## FAM120A – Family with sequence similarity 120A, Macaca fascicularis

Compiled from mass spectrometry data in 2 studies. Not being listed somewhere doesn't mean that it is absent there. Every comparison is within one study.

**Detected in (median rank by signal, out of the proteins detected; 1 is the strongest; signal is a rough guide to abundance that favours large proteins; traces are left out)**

- cerebral cortex  no. 860 of 5300 (1 study)
- spinal cord  no. 1100 of 5200 (1 study)
- liver  no. 2100 of 4300 (1 study)